# Schizosaccharomyces pombe pts1 – Probable proteasome subunit beta type-5

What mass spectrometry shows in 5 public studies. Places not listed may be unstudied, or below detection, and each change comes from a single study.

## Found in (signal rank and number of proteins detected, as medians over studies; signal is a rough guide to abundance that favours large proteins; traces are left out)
- cultured cells — #700 of 2400 (3 studies, 550 to 760)

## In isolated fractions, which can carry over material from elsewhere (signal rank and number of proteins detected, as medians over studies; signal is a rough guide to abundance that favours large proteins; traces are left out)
- cultured cells, culture medium — #800 of 2800 (1 study)

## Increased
- Schizosaccharomyces pombe whole-cell lysates; phosphate-free medium for 12 h vs before starvation: 1.3×
- Schizosaccharomyces pombe whole-cell lysates; phosphate-free medium for 24 h vs before starvation: 1.4×